# 18-Methylnonadecanoic acid

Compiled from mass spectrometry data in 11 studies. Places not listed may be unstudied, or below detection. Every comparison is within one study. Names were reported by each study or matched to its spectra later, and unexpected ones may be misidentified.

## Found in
• blood serum (Mus musculus)  2 studies
• right ventricle (Rattus norvegicus)  2 studies
• blood plasma (Mus musculus)  1 study
• blood plasma (Mus musculus with Plasmodium chabaudi)  1 study
• cecum (Mus musculus with Escherichia coli)  1 study
• cecum (Mus musculus)  1 study
• heart (Mus musculus)  1 study
• colon contents (Mus musculus)  1 study
• cecal contents (Mus musculus)  1 study
• colon mucosa (Mus musculus)  1 study
• proximal small intestine contents (Mus musculus)  1 study
• mid small intestine contents (Mus musculus)  1 study
• distal small intestine contents (Mus musculus)  1 study
• rumen fluid (Ovis aries)  1 study
• blood plasma (Rattus norvegicus)  1 study